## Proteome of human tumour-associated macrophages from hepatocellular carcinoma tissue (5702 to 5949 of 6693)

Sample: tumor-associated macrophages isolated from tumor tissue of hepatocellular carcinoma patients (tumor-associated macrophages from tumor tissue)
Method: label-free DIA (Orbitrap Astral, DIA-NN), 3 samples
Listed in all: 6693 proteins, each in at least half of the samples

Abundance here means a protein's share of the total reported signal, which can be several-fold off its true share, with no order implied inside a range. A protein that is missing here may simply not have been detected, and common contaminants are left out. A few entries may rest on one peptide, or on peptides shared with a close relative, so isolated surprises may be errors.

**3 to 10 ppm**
Uncharacterized protein (A0A1B0GVF1); FERM domain-containing protein (A0A8I5KWQ7); Monoacylglycerol lipase ABHD6 (ABHD6); Actin-related protein 10 (ACTR10); Acylphosphatase-1 (ACYP1); Glycogen debranching enzyme (AGL); RAC-alpha serine/threonine-protein kinase (AKT1); Chitobiosyldiphosphodolichol beta-mannosyltransferase (ALG1); Polyunsaturated fatty acid 5-lipoxygenase (ALOX5); Anaphase-promoting complex subunit 5 (ANAPC5); Ankyrin repeat and MYND domain-containing protein 2 (ANKMY2); tRNA endonuclease ANKZF1 (ANKZF1); Anthrax toxin receptor (ANTXR2); AP-4 complex subunit sigma-1 (AP4S1); Rho GTPase-activating protein 27 (ARHGAP27).
Armadillo repeat-containing protein 6 (ARMC6); Arrestin-C (ARR3); Asparagine synthetase [glutamine-hydrolyzing] (ASNS); Cyclic AMP-dependent transcription factor ATF-7 (ATF7); Probable phospholipid-transporting ATPase IIA (ATP9A); N-acetyllactosaminide beta-1,3-N-acetylglucosaminyltransferase 2 (B3GNT2); Protein BANP (BANP); B-cell lymphoma/leukemia 10 (BCL10); B-cell CLL/lymphoma 9-like protein (BCL9L); Bromodomain and WD repeat-containing protein 1 (BRWD1); UPF0538 protein C2orf76 (C2orf76); Voltage-dependent calcium channel gamma-5 subunit (CACNG5); Caskin-2 (CASKIN2); E3 SUMO-protein ligase CBX4 (CBX4); Coiled-coil domain-containing protein 32 (CCDC32).
Coiled-coil domain-containing protein 70 (CCDC70); Cyclin-H (CCNH); Cyclin-Y (CCNY); Serine/threonine-protein kinase MRCK beta (CDC42BPB); Cyclin-dependent kinase 17 (CDK17); Cyclin-dependent kinase 19 (CDK19); Cell surface hyaluronidase CEMIP2 (CEMIP2); Centrosomal protein of 41 kDa (CEP41); DNA helicase (CHD1); Chromodomain-helicase-DNA-binding protein 1-like (CHD1L); Chromodomain helicase DNA binding protein 8 (CHD8); Cbp/p300-interacting transactivator 4 (CITED4); Ceroid-lipofuscinosis neuronal protein 6 (CLN6); Protein cornichon homolog 4 (CNIH4); Conserved oligomeric Golgi complex subunit 7 (COG7).
Copine-6 (CPNE6); DNA-directed RNA polymerase III subunit RPC9 (CRCP); Casein kinase I isoform delta (CSNK1D); Casein kinase I isoform epsilon (CSNK1E); Aromatase (CYP19A1); Dynactin subunit 5 (DCTN5); DENN domain containing 3 (DENND3); ATP-dependent RNA helicase DHX29 (DHX29); Homeobox protein DLX-3 (DLX3); Distal membrane-arm assembly complex protein 1 (DMAC1); Dedicator of cytokinesis protein 5 (DOCK5); Developmentally-regulated GTP-binding protein 2 (DRG2); Desmoglein 2 (DSG2); Dystonin (DST); Eukaryotic translation initiation factor 2D (EIF2D).
Elongator complex protein 3 (ELP3); Embigin (EMB); ER membrane protein complex subunit 3 (EMC3); ER membrane protein complex subunit 6 (EMC6); Protein 4.1 (EPB41); Enhancer of polycomb homolog 1 (EPC1); Enhancer of polycomb homolog 2 (EPC2); DNA excision repair protein ERCC-5 (ERCC5); Electron transfer flavoprotein regulatory factor 1 (ETFRF1); ethanolamine kinase (ETNK1); Exocyst complex component 1 (EXOC1); Exocyst complex component 3 (EXOC3); Exostosin-like 2 (EXTL2); Protein FAM184B (FAM184B); Protein FAM185A (FAM185A).
F-box/LRR-repeat protein 18 (FBXL18); F-box only protein 11 (FBXO11); F-box only protein 22 (FBXO22); F-box only protein 43 (FBXO43); F-BAR and double SH3 domains protein 1 (FCHSD1); Four and a half LIM domains protein 3 (FHL3); Acidic fibroblast growth factor intracellular-binding protein (FIBP); Friend leukemia integration 1 transcription factor (FLI1); Forkhead box protein P4 (FOXP4); FYN-binding protein 1 (FYB1); GRIP and coiled-coil domain-containing protein 1 (GCC1); GIMAP1-GIMAP5 readthrough (GIMAP1-GIMAP5); Glomulin (GLMN); Guanine nucleotide-binding protein-like 1 (GNL1); Golgi phosphoprotein 3-like (GOLPH3L).
G patch domain and ankyrin repeat-containing protein 1 (GPANK1); Glycerol-3-phosphate acyltransferase 4 (GPAT4); GPN-loop GTPase 1 (GPN1); GTP-binding protein 1 (GTPBP1); Histone H1.2 (H1-2); E3 ubiquitin-protein ligase HECTD3 (HECTD3); Homeodomain-only protein (HOPX); Histone PARylation factor 1 (HPF1); Hyccin 2 (HYCC2); Antiviral innate immune response effector IFIT1 (IFIT1); DNA-binding protein Ikaros (IKZF1); Inhibitor of growth family member 5 (ING5); Integrin alpha-7 (ITGA7); Influenza virus NS1A-binding protein (IVNS1ABP); Katanin p60 ATPase-containing subunit A1 (KATNA1).
BTB/POZ domain-containing protein KCTD5 (KCTD5); Kinesin-like protein KIF13B (KIF13B); Krueppel-like factor 3 (KLF3); Histone-lysine N-methyltransferase KMT5C (KMT5C); KxDL motif-containing protein 1 (KXD1); EKC/KEOPS complex subunit LAGE3 (LAGE3); Octanoyl-[acyl-carrier-protein]:protein N-octanoyltransferase LIPT2, mitochondrial (LIPT2); Leucine-rich repeat-containing protein 1 (LRRC1); Lymphocyte antigen 75 (LY75); E3 ubiquitin-protein transferase MAEA (MAEA); Repressor of RNA polymerase III transcription MAF1 homolog (MAF1); Melanoma-associated antigen D1 (MAGED1); Dolichyl-diphosphooligosaccharide--protein glycosyltransferase subunit MAGT1 (MAGT1); Mitogen-activated protein kinase kinase kinase 11 (MAP3K11); Mitogen-activated protein kinase kinase kinase 13 (MAP3K13).
Mitogen-activated protein kinase 9 (MAPK9); Megakaryocyte-associated tyrosine-protein kinase (MATK); MAPK regulated corepressor interacting protein 2 (MCRIP2); Mediator of RNA polymerase II transcription subunit 23 (MED23); tRNA (guanine-N(7)-)-methyltransferase (METTL1); RNA N(6)-adenosine-methyltransferase METTL16 (METTL16); Alpha-1,6-mannosylglycoprotein 6-beta-N-acetylglucosaminyltransferase A (MGAT5); Target of rapamycin complex subunit LST8 (MLST8); Neutrophil collagenase (MMP8); DNA mismatch repair protein Msh3 (MSH3); NADH-ubiquinone oxidoreductase chain 5 (MT-ND5); Matrix-remodeling-associated protein 7 (MXRA7); N-alpha-acetyltransferase 20 (NAA20); N-acylneuraminate-9-phosphatase (NANP); Negative regulator of P-body association (NBDY).
Serine/threonine-protein kinase Nek7 (NEK7); Non-homologous end-joining factor 1 (NHEJ1); Nischarin (NISCH); Nitric oxide-associated protein 1 (NOA1); N-acetylneuraminate lyase (NPL); Neuropilin-2 (NRP2); Protein FAN (NSMAF); Origin recognition complex subunit 1 (ORC1); Serine/threonine-protein kinase PAK 1 (PAK1); Partitioning defective 6 homolog beta (PARD6B); Paired box protein Pax-9 (PAX9); [Pyruvate dehydrogenase [acetyl-transferring]]-phosphatase 2, mitochondrial (PDP2); 3-phosphoinositide-dependent protein kinase 1 (PDPK1); Protein PET100 homolog, mitochondrial (PET100); Phosphoglucomutase-1 (PGM1).
PHD finger protein 23 (PHF23); GPI ethanolamine phosphate transferase 2, catalytic subunit (PIGG); Phosphoinositide 3-kinase adapter protein 1 (PIK3AP1); Phosphatidylinositol 3-kinase regulatory subunit beta (PIK3R2); Phosphoinositide 3-kinase regulatory subunit 4 (PIK3R4); DNA-directed RNA polymerases I, II, and III subunit RPABC2 (POLR2F); Inositol hexakisphosphate and diphosphoinositol-pentakisphosphate kinase (PPIP5K2); Protein phosphatase 1D (PPM1D); Serine/threonine-protein phosphatase 2A 56 kDa regulatory subunit (PPP2R5C); Serine/threonine-protein phosphatase 2B catalytic subunit beta isoform (PPP3CB); Protein regulator of cytokinesis 1 (PRC1); Proline-rich protein 12 (PRR12); Tyrosine-protein phosphatase non-receptor type 23 (PTPN23); protein-tyrosine-phosphatase (PTPRO); Queuosine 5'-phosphate N-glycosylase/hydrolase (QNG1).
Ras-related protein Rab-39A (RAB39A); Rab GTPase-binding effector protein 1 (RABEP1); Cell cycle checkpoint protein RAD1 (RAD1); Ras association domain-containing protein 2 (RASSF2); RalBP1-associated Eps domain-containing protein 2 (REPS2); Retroelement silencing factor 1 (RESF1); Regulating synaptic membrane exocytosis protein 3 (RIMS3); Ras and Rab interactor 3 (RIN3); Ras and Rab interactor-like protein (RINL); E3 ubiquitin-protein transferase RMND5A (RMND5A); E3 ubiquitin-protein ligase RNF181 (RNF181); RING finger protein 214 (RNF214); E3 ubiquitin-protein ligase RNF31 (RNF31); Large ribosomal subunit protein uL24 (RPL26); Regulatory-associated protein of mTOR (RPTOR).
Ribonucleoside-diphosphate reductase subunit M2 B (RRM2B); Runt-related transcription factor 1 (RUNX1); Protein-associating with the carboxyl-terminal domain of ezrin (SCYL3); Septin (SEPTIN5); Septin-8 (SEPTIN8); Plasminogen activator inhibitor 1 (SERPINE1); Vesicle transport protein SFT2C (SFT2D3); SH2 domain-containing protein 7 (SH2D7); SH2 domain-containing adapter protein B (SHB); SHC-transforming protein 2 (SHC2); Superkiller complex protein 2 (SKIC2); Solute carrier family 25 member 16 (SLC25A16); Mitochondrial glutathione transporter SLC25A40 (SLC25A40); Solute carrier family 2, facilitated glucose transporter member 6 (SLC2A6); Sodium/calcium exchanger 1 (SLC8A1).
Sodium/hydrogen exchanger 6 (SLC9A6); Structural maintenance of chromosomes protein 2 (SMC2); Small integral membrane protein 26 (SMIM26); Transcription factor Sp2 (SP2); Sphingosine kinase 1 (SPHK1); Speckle-type POZ protein (SPOP); Proto-oncogene tyrosine-protein kinase Src (SRC); SLIT-ROBO Rho GTPase-activating protein 1 (SRGAP1); Tyrosine-protein kinase Srms (SRMS); Signal transducer and activator of transcription (STAT5B); Sad1 and UNC84 domain containing 1 (SUN1); STAGA complex 65 subunit gamma (SUPT7L); Surfeit locus protein 2 (SURF2); Synaptojanin-1 (SYNJ1); Synemin (SYNM).
Synaptophysin (SYP); Serine/threonine-protein kinase TAO2 (TAOK2); TBC1 domain family member 10B (TBC1D10B); TBC1 domain family member 20 (TBC1D20); Serine/threonine-protein kinase TBK1 (TBK1); Transducin beta like 1 X-linked (TBL1X); Tudor domain-containing protein 7 (TDRD7); Probable tRNA(His) guanylyltransferase (THG1L); Mitochondrial import inner membrane translocase subunit Tim29 (TIMM29); Serine/threonine-protein kinase tousled-like 2 (TLK2); Transmembrane protein 201 (TMEM201); Transmembrane protein 222 (TMEM222); Transmembrane protein 59 (TMEM59); Tumor necrosis factor alpha-induced protein 2 (TNFAIP2); Tumor necrosis factor receptor superfamily member 10A (TNFRSF10A).
Trinucleotide repeat-containing gene 6B protein (TNRC6B); Two pore channel protein 1 (TPCN1); Trafficking protein particle complex subunit 12 (TRAPPC12); E3 ubiquitin-protein ligase TRIM36 (TRIM36); Tetratricopeptide repeat protein 39B (TTC39B); Tetratricopeptide repeat domain 39C (TTC39C); Transthyretin (TTR); Gamma-tubulin complex component 2 (TUBGCP2); BRCA1-A complex subunit RAP80 (UIMC1); Ubiquitin carboxyl-terminal hydrolase 33 (USP33); Ubiquitin carboxyl-terminal hydrolase 45 (USP45); Intermembrane lipid transfer protein VPS13A (VPS13A); Serine/threonine-protein kinase VRK2 (VRK2); WD repeat-containing protein 91 (WDR91); E3 ubiquitin-protein ligase XIAP (XIAP).
Transcriptional coactivator YAP1 (YAP1); Protein YIPF1 (YIPF1); Probable splicing factor YJU2B (YJU2B); Endoribonuclease ZC3H12A (ZC3H12A); Zinc finger CCCH domain-containing protein 7B (ZC3H7B); AN1-type zinc finger protein 1 (ZFAND1); Zinc finger C3H1 domain-containing protein (ZFC3H1); Zinc finger protein 516 (ZNF516).